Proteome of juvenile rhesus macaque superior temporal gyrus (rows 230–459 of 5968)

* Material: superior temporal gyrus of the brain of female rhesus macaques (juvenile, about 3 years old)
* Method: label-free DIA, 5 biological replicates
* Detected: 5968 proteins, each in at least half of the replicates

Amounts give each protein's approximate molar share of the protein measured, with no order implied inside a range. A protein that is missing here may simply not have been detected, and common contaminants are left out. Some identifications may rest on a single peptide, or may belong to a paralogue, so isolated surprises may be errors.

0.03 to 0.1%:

| id | description |
| --- | --- |
| A0A1D5Q193 |  |
| A0A1D5Q2R6 | Purine rich element binding protein A |
| A0A1D5QEI2 |  |
| A0A1D5QET0 |  |
| A0A1D5QFC8 |  |
| A0A1D5QRM5 |  |
| A0A1D5QT60 |  |
| A0A1D5QUF4 |  |
| A0A1D5QUZ8 |  |
| A0A1D5QVT4 |  |
| A0A1D5R0G7 |  |
| A0A1D5R187 |  |
| A0A1D5R5B2 |  |
| A0A1D5RED3 |  |
| A0A1D5RG05 |  |
| A0A1D5RJI4 |  |
| ABAT | 4-aminobutyrate aminotransferase |
| ACAT1 | Acetyl-CoA acetyltransferase, mitochondrial |
| ADD1 | Alpha-adducin |
| ADD2 | Adducin 2 |
| AK5 | Adenylate kinase isoenzyme 5 |
| AKR1C1 | Aldo-keto reductase family 1 member C1 |
| ALDH2 | aldehyde dehydrogenase (NAD(+)) |
| AP1B1 | AP complex subunit beta |
| AP2A1 | AP-2 complex subunit alpha |
| AP2A2 | AP-2 complex subunit alpha |
| AP2S1 | AP-2 complex subunit sigma |
| ARHGDIA | Rho GDP-dissociation inhibitor 1 |
| ARPC4 | Actin-related protein 2/3 complex subunit 4 |
| ARPC5L | Actin-related protein 2/3 complex subunit 5 |
| ATP1B2 | Sodium/potassium-transporting ATPase subunit beta |
| ATP2A2 | Calcium-transporting ATPase |
| ATP2B1 | Calcium-transporting ATPase |
| ATP5E | ATP synthase F1 subunit epsilon |
| ATP5F1 | ATP synthase subunit b |
| ATP5I | ATP synthase F(0) complex subunit e, mitochondrial |
| ATP6AP1 | ATPase H+ transporting accessory protein 1 |
| ATP6V1A | V-type proton ATPase catalytic subunit A |
| ATP6V1E1 | ATPase H+ transporting V1 subunit E1 |
| BIN1 | Bridging integrator 1 |
| C14H11orf91 | CD59 glycoprotein |
| CALR | Calreticulin |
| CAND1 | Cullin associated and neddylation dissociated 1 |
| CAP2 | Adenylyl cyclase-associated protein |
| CAPZB | F-actin-capping protein subunit beta |
| CARNS1 | Carnosine synthase 1 |
| CCT3 | T-complex protein 1 subunit gamma |
| CCT8 | T-complex protein 1 subunit theta |
| CD200 | OX-2 membrane glycoprotein |
| CDC42 | Cell division control protein 42 homolog |
| CORO1A | Coronin |
| CPLX2 | Complexin-2 |
| CRYM | Ketimine reductase mu-crystallin |
| CTBP1 | C-terminal-binding protein 1 |
| CYC1 | Cytochrome c1, heme protein, mitochondrial |
| DDAH1 | Dimethylarginine dimethylaminohydrolase 1 |
| DLAT | Dihydrolipoamide acetyltransferase component of pyruvate dehydrogenase complex |
| DLD | Dihydrolipoyl dehydrogenase |
| DLG4 | Disks large homolog 4 |
| DLST | Dihydrolipoyllysine-residue succinyltransferase component of 2-oxoglutarate dehydrogenase complex, mitochondrial |
| DMTN | Dematin |
| DNM1L | Dynamin-1-like protein |
| DYNLL2 | Dynein light chain |
| EGK_00164 | palmitoyl-CoA hydrolase |
| EGK_02692 | Actin-depolymerizing factor |
| EGK_06080 | Reticulon |
| EGK_06090 | Amino acid transporter heavy chain SLC3A2 |
| EGK_06692 | Microtubule associated protein 6 |
| EGK_07584 | Transitional endoplasmic reticulum ATPase |
| EGK_08060 | Mitochondrial 2-oxoglutarate/malate carrier protein |
| EGK_09812 | Basigin |
| EGK_10814 | Calx-beta domain-containing protein |
| EGK_11064 | Synaptotagmin-5 |
| EGK_12652 | Proline-rich transmembrane protein 2 |
| EGK_13188 | Protein KNP-I |
| EGK_13229 | Brain-specific antigen PCP-4 |
| EGK_14078 | Receptor-type tyrosine-protein phosphatase zeta |
| EGK_16033 | Ankyrin-2 |
| EGK_16567 | Microtubule-associated protein 1B |
| EGK_17166 | Clathrin light chain |
| EGK_20188 | Dihydropyrimidinase-related protein 4 |
| EGK_21185 | NAD(P) transhydrogenase, mitochondrial |
| EGK_21311 | Thymosin beta-4 |
| EIF4A2 | RNA helicase |
| EPB41L1 | Erythrocyte membrane protein band 4.1 like 1 |
| EPB41L3 | Band 4.1-like protein 3 |
| F6W271 |  |
| F6YYC4 |  |
| F7EW39 |  |
| F7FLE8 |  |
| F7G580 |  |
| F7G7H4 |  |
| F7GU34 |  |
| F7H1H7 |  |
| F7HKB4 |  |
| FABP3 | Fatty acid binding protein 3 |
| FKBP1A | peptidylprolyl isomerase |
| FXYD7 | FXYD domain-containing ion transport regulator |
| GLS | glutaminase |
| GLUD1 | Glutamate dehydrogenase 1, mitochondrial |
| GMFB | Glia maturation factor |
| GNAI1 | Guanine nucleotide-binding protein G(i) subunit alpha-1 |
| GNG7 | Guanine nucleotide-binding protein subunit gamma |
| GPM6B | Glycoprotein M6B |
| GSTM2 | Glutathione S-transferase |
| H1-4 | H1.4 linker histone, cluster member |
| H9ERY2 |  |
| H9FVN2 |  |
| HAPLN1 | Hyaluronan and proteoglycan link protein 1 |
| HNRNPC | Heterogeneous nuclear ribonucleoproteins C1/C2 isoform b |
| HNRNPD | Heterogeneous nuclear ribonucleoprotein D0 |
| HPRT1 | Hypoxanthine phosphoribosyltransferase |
| HSPA12A | Heat shock 70 kDa protein 12A |
| HSPA1B | Heat shock 70 kDa protein 1A/1B |
| HSPA9 | Stress-70 protein, mitochondrial |
| I0FIM4 |  |
| I2CUK8 |  |
| I2CUW4 |  |
| IDH3G | Isocitrate dehydrogenase [NAD] subunit, mitochondrial |
| IFITM10 | Cathepsin D |
| IMMT | MICOS complex subunit MIC60 |
| KATNAL2 | Katanin p60 ATPase-containing subunit A-like 2 |
| KRAS | small monomeric GTPase |
| LANCL1 | Glutathione S-transferase LANCL1 |
| LASP1 | LIM and SH3 domain protein 1 |
| LDHA | L-lactate dehydrogenase |
| LIN7A | Protein lin-7 homolog |
| LOC714001 | Histone H2B |
| LOC715954 | Ig-like domain-containing protein |
| LSAMP | Limbic system associated membrane protein |
| MAOB | Amine oxidase |
| MAP6 | Microtubule-associated protein 6 isoform 2 |
| MAPK3 | Mitogen-activated protein kinase |
| MAPRE3 | Microtubule-associated protein RP/EB family member 3 |
| NAPG | Gamma-soluble NSF attachment protein |
| NCAM2 | Neural cell adhesion molecule 2 |
| NCAN | Neurocan core protein |
| NCDN | Neurochondrin |
| NCKAP5L | NCK associated protein 5 like |
| NDUFA10 | NADH dehydrogenase [ubiquinone] 1 alpha subcomplex subunit 10, mitochondrial |
| NDUFA13 | NADH dehydrogenase [ubiquinone] 1 alpha subcomplex subunit 13 |
| NDUFA2 | NADH dehydrogenase [ubiquinone] 1 alpha subcomplex subunit 2 |
| NDUFA9 | NADH dehydrogenase [ubiquinone] 1 alpha subcomplex subunit 9, mitochondrial |
| NDUFB10 | NADH dehydrogenase [ubiquinone] 1 beta subcomplex subunit 10 |
| NDUFS5 | NADH dehydrogenase [ubiquinone] iron-sulfur protein 5 |
| NDUFV1 | NADH dehydrogenase [ubiquinone] flavoprotein 1, mitochondrial |
| NECAP1 | Adaptin ear-binding coat-associated protein 1 |
| NFASC | Neurofascin isoform 3 |
| NIPSNAP1 | Nipsnap homolog 1 |
| NPEPPS | Aminopeptidase |
| NRCAM | Neuronal cell adhesion molecule |
| OMG | Oligodendrocyte-myelin glycoprotein |
| OPCML | Opioid binding protein/cell adhesion molecule like |
| OXCT1 | Succinyl-CoA:3-ketoacid-coenzyme A transferase |
| PAK1 | non-specific serine/threonine protein kinase |
| PALM | Paralemmin-1 |
| PCBP1 | Poly(rC)-binding protein 1 |
| PCBP2 | Poly(rC) binding protein 2 |
| PDIA3 | Protein disulfide-isomerase |
| PFKP | ATP-dependent 6-phosphofructokinase |
| PHYHIP | Phytanoyl-CoA hydroxylase-interacting protein |
| PHYHIPL | Phytanoyl-CoA 2-hydroxylase interacting protein like |
| PLCB1 | 1-phosphatidylinositol 4,5-bisphosphate phosphodiesterase |
| PLEC | Plectin |
| PPP1CA | Serine/threonine-protein phosphatase |
| PPP2R1A | Protein phosphatase 2 scaffold subunit Aalpha |
| PRDX1 | Peroxiredoxin-1 |
| PRDX3 | Thioredoxin-dependent peroxide reductase, mitochondrial |
| PRKDC | DNA-dependent protein kinase catalytic subunit |
| PRPH | Vimentin |
| PTGES3 | Prostaglandin E synthase 3 |
| PYGM | Alpha-1,4 glucan phosphorylase |
| RAB11B | small monomeric GTPase |
| RAB13 | Ras-related protein Rab-13 |
| RAB2A | small monomeric GTPase |
| RAB35 | Ras-related protein Rab-35 |
| RAB3B | Ras-related protein Rab-3 |
| RAB3C | Ras-related protein Rab-3 |
| RAN | GTP-binding nuclear protein Ran |
| RAP1B | small monomeric GTPase |
| RHOA | Ras homolog family member A |
| RHOB | Rho-related GTP-binding protein RhoB |
| RPH3A | Rabphilin-3A |
| RPS27A | Ubiquitin-ribosomal protein eS31 fusion protein |
| RTN1 | Reticulon |
| RTN3 | Reticulon |
| RTN4 | Reticulon |
| SCAMP5 | Secretory carrier-associated membrane protein |
| SDHA | Succinate dehydrogenase [ubiquinone] flavoprotein subunit, mitochondrial |
| SEPTIN3 | Neuronal-specific septin-3 |
| SEPTIN4 | Septin 4 |
| SEPTIN6 | Septin |
| SFXN1 | Sidoreflexin |
| SH3GL2 | SH3 domain containing GRB2 like 2, endophilin A1 |
| SLC17A6 | Solute carrier family 17 member 6 |
| SLC25A12 | Calcium-binding mitochondrial carrier protein Aralar1 |
| SLC25A22 | Mitochondrial glutamate carrier 1 |
| SLC25A6 | ADP/ATP translocase |
| SRI | Sorcin |
| STK11 | ATP synthase F(1) complex subunit delta, mitochondrial |
| STMN2 | Stathmin |
| SUCLA2 | Succinate--CoA ligase [ADP-forming] subunit beta, mitochondrial |
| SUCLG1 | Succinate--CoA ligase [ADP/GDP-forming] subunit alpha, mitochondrial |
| SV2B | Synaptic vesicle glycoprotein 2B |
| SYNPO | Synaptopodin isoform B |
| TINF2 | Magnesium-dependent phosphatase 1 |
| TKT | Transketolase |
| TXN | Thioredoxin |
| UBA1 | Ubiquitin-like modifier-activating enzyme 1 |
| UQCRC2 | Ubiquinol-cytochrome c reductase core protein II |
| UQCRQ | Cytochrome b-c1 complex subunit 8 |
| VIM | Vimentin |
| WDR1 | WD repeat-containing protein 1 |
| YKT6 | Synaptobrevin homolog YKT6 |
| YLPM1 | YLP motif-containing protein 1 |

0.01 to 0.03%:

| id | name |
| --- | --- |
| A0A1D5Q284 |  |
| A0A1D5QMU7 |  |
| CADM3 | Cell adhesion molecule 3 |
| CBR1 | Carbonyl reductase (NADPH) |
| EGK_03076 | Xaa-Pro aminopeptidase 3 |
| FLOT1 | Flotillin |
| G7N6T5 |  |
| HNRNPDL | Heterogeneous nuclear ribonucleoprotein D-like |
| HNRNPH1 | Heteroous nuclear ribonucleoprotein H1 |
| HSPB1 | Heat shock protein beta-1 |
| NCKAP1 | Nck-associated protein 1 |
| PRKCG | Protein kinase C |
| TMEM65 | Transmembrane protein 65 |
| TUBB6 | Tubulin beta chain |
| VAPA | Vesicle-associated membrane protein-associated protein A |